**Escherichia coli ompF, Outer membrane porin F**

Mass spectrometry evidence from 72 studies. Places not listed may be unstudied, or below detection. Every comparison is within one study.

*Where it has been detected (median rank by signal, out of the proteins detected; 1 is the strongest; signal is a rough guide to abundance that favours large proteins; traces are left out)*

- cultured cells (Escherichia coli with Escherichia virus T7); rank 55 of 2700 (1 study)
- biofilm; rank 65 of 2100 (2 studies, 13 to 120)
- cultured cells; rank 120 of 1700 (55 studies, middle half 32 to 310)
- cultured cells (Escherichia coli with Escherichia phage hildybeyeler); rank 150 of 2400 (1 study)
- adhered cells; rank 220 of 1000 (1 study)
- biofilm (Proteus mirabilis with Escherichia coli); rank 2200 of 5300 (1 study)
- biofilm (Proteus mirabilis with Escherichia coli with Enterococcus faecalis); rank 2800 of 5700 (1 study)
- SNU-C5 cells (Homo sapiens with Escherichia coli); rank 4100 of 9100 (1 study)

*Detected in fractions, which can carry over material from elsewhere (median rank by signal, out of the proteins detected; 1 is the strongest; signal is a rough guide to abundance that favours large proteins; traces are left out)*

- cultured cells, membrane vesicles, gradient fraction 6; rank 4 of 2000 (1 study)
- cultured cells, membrane vesicles, gradient fraction 8; rank 4 of 2000 (1 study)
- cultured cells, membrane vesicles, gradient fraction 7; rank 5 of 2000 (1 study)
- cultured cells, membrane vesicles, gradient fraction 11; rank 5 of 1900 (1 study)
- cultured cells, membrane vesicles; rank 5 of 1500 (1 study)
- cultured cells, membrane vesicles, gradient fraction 10; rank 5 of 1100 (1 study)
- cultured cells, inclusion bodies; rank 8 of 1100 (1 study)
- cultured cells, membrane vesicles, gradient fraction 5; rank 15 of 2000 (1 study)
- cultured cells, outer membrane vesicles; rank 11 of 210 (1 study)
- culture medium (Escherichia phage lambda with Escherichia coli); rank 33 of 1500 (1 study)
- cultured cells, membranes; rank 37 of 1600 (2 studies, 5 to 69)
- cultured cells, membrane vesicles, gradient fraction 4; rank 46 of 2000 (1 study)
- cultured cells, extracellular vesicles; rank 34 of 660 (2 studies, 11 to 57)
- cultured cells, OOPS interphase; rank 51 of 1100 (1 study)
- colony biofilm, outer membrane and extracellular matrix; rank 42 of 610 (1 study)
- cultured cells, insoluble fraction; rank 100 of 2000 (2 studies, 99 to 100)
- cultured cells, protein aggregates; rank 140 of 2400 (1 study)
- cultured cells, ribosomes; rank 57 of 260 (1 study)
- cultured cells, soluble fraction; rank 560 of 2100 (1 study)

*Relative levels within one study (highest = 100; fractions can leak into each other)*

- fractions of cultured cells: membrane vesicles 100, membrane vesicles, gradient fraction 8 96, membrane vesicles, gradient fraction 10 94, membrane vesicles, gradient fraction 11 66, down to membrane vesicles, gradient fraction 2 8

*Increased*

- dnaKJ deletion vs wild type, in Escherichia coli MG1655 cells grown in LB: 3x (n=2)
- norvaline added vs no addition, editing-deficient IleRS, in Escherichia coli K-12 cells: 1.9x (n=4)
- periplasmic hGH production (DsbA signal peptide) vs empty vector, in Escherichia coli W3110 Δrha cells carrying a rhamnose-inducible expression vector, grown in LB: 2.1x (n=3)
- periplasmic hGH production (OmpA signal peptide) vs empty vector, in Escherichia coli W3110 Δrha cells carrying a rhamnose-inducible expression vector, grown in LB: 1.7x (n=3)
- periplasmic hGH production (PhoA signal peptide) vs empty vector, in Escherichia coli W3110 Δrha cells carrying a rhamnose-inducible expression vector, grown in LB: 1.6x (n=3)
- miaA deletion vs wild type, in extraintestinal pathogenic Escherichia coli strain UTI89 grown in LB to mid-log phase: 2.4x (n=3)
- rpoB H526Y mutant vs wild type, in Escherichia coli MG1655 cultures grown to mid-log phase: 3x (n=3)
- hfq deletion vs wild type, in Escherichia coli K-12 MG1655 cells grown in Gutnick minimal medium and nitrogen-starved for 24 h: 2x (n=3)
- K4M-derived strains (cnFDH) vs K4e parent (psFDH), during mevalonate production, in formatotrophic engineered Escherichia coli strains carrying a mevalonate pathway plasmid, grown on formate and glucose: 3.3x (n=4)
- K4M* strain vs K4e parental strain, during mevalonate production, in engineered formatotrophic Escherichia coli K4 strains carrying the mevalonate pathway plasmid: 2.7x (n=4)
- evolved K4Me1 vs K4e parental strain, during mevalonate production, in engineered formatotrophic Escherichia coli K4 strains carrying the mevalonate pathway plasmid: 3.6x (n=4)
- evolved K4Me2 vs K4e parental strain, during mevalonate production, in engineered formatotrophic Escherichia coli K4 strains carrying the mevalonate pathway plasmid: 3.9x (n=4)
- K4M* strain vs K4e parental strain, in engineered formatotrophic Escherichia coli K4 strains: 3.6x (n=3); this study has 2 more such comparisons
- EPEC-0 infection (2 h) vs uninfected, in human SNU-C5 colorectal cancer cells: 6.7x (n=2)
- EPEC-1 infection (2 h) vs uninfected, in human SNU-C5 colorectal cancer cells: 31x (n=2)
- EPEC-2 infection (2 h) vs uninfected, in human SNU-C5 colorectal cancer cells: 24x (n=2)
- EPEC-1 TirAA infection (2 h) vs uninfected, in human SNU-C5 colorectal cancer cells: 38x (n=2)

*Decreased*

- dnaKJ and lon deletion vs wild type, in Escherichia coli MG1655 cells grown in LB: 2.7x (n=2)
- CP4-57 prophage deletion vs wild type, mid-log in LB, in Escherichia coli BW25113 cultures: 2x (n=3)
- ssrA deletion vs wild type, mid-log in LB, in Escherichia coli BW25113 cultures: 2.1x (n=3)
- CP4-57 prophage deletion vs wild type, both with pMW118 vector, in Escherichia coli BW25113 cultures carrying the pMW118 vector: 2.5x (n=3)
- CP4-57 prophage deletion vs wild type, mid-log in LB, in Escherichia coli MG1655 cultures: 2.5x (n=3)
- ssrA deletion vs wild type, mid-log in LB, in Escherichia coli MG1655 cultures: 3x (n=3)
- combined ettA, uup, yheS and ybiT deletion vs wild type, in Escherichia coli BW25113 total proteome: 1.5x (n=2)
- fur deletion vs wild type, anaerobic growth, in uropathogenic Escherichia coli CFT073 cells grown in MOPS glucose minimal medium: 2x (n=3)
- fur ryhB double deletion vs wild type, anaerobic growth, in uropathogenic Escherichia coli CFT073 cells grown in MOPS glucose minimal medium: 1.9x (n=3)
- relA spoT double mutant vs wild type, in Escherichia coli MG1655 cultures grown to mid-log phase: 1.8x (n=3)
- early stationary phase vs exponential phase, in Escherichia coli K-12 DH5α cells grown in M9LB medium: 1.9x (n=3)
- exponential phase vs lag phase, in OOPS interphase (protein-RNA adducts) from UV-cross-linked Escherichia coli K-12 DH5α cells grown in M9LB medium: 2.2x (n=3)
- early stationary phase vs exponential phase, in OOPS interphase (protein-RNA adducts) from UV-cross-linked Escherichia coli K-12 DH5α cells grown in M9LB medium: 1.9x (n=3)
- nitroxoline-resistant mutant M1 vs wild type, in Escherichia coli ATCC 25922 grown to early stationary phase in Mueller-Hinton broth: 140x (n=4)
- nitroxoline-resistant mutant M10 vs wild type, in Escherichia coli ATCC 25922 grown to early stationary phase in Mueller-Hinton broth: 58x (n=4)
- lon E240K suppressor vs rnpA49 parent, both at 30 C, in Escherichia coli K-12 MG1655 cultures: 2.9x (n=2)
- lon E240K suppressor vs rnpA49 parent, both at 40 C, in Escherichia coli K-12 MG1655 cultures: 2.4x (n=2)
- 5x rnpA49 amplification vs rnpA49 parent, both at 30 C, in Escherichia coli K-12 MG1655 cultures: 2.3x (n=2)
- glucose plus casamino acids vs glucose only, wild type, in Escherichia coli BW25113 cells grown in M9 minimal medium: 5.3x (n=3)
- glucose plus casamino acids vs glucose only, argR deletion, in Escherichia coli BW25113 cells grown in M9 minimal medium: 3.2x (n=3)
- strain LY177 vs strain BW25113, both in glucose, in Escherichia coli cells grown in M9 minimal medium: 2.1x (n=3)
- glucose plus casamino acids vs glucose only, strain LY177, in Escherichia coli cells grown in M9 minimal medium: 2.4x (n=3)
- tolC ybjP double deletion vs wild type, exponential phase, in Escherichia coli BW25113 cells grown in Mueller Hinton broth, exponential phase: 29x (n=3)
- tolC ybjP double deletion vs wild type, stationary phase, in Escherichia coli BW25113 cells grown in Mueller Hinton broth, stationary phase: 13x (n=3)
- Resc4 expression vs natural metC expression, in soluble fraction of E. coli delta metC cells grown in minimal medium to stationary phase: 2.3x (n=3)
- tsp deletion vs wild type, in Escherichia coli K-12 MG1655 cells in late stationary phase LB culture: 5.2x (n=3)

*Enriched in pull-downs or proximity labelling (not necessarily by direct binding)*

- SecY-SPA pull-down vs control pull-down, in anti-FLAG pull-downs of peptidisc-reconstituted membrane proteome from Escherichia coli K-12 cells: quantified only in SecY bait (n=3)

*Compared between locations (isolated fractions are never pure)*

- Tris/SDS-soluble fraction vs Tris-soluble fraction, in Escherichia coli K-12 MG1655 cells grown in LB to early stationary phase: quantified only in SDS-soluble (n=3)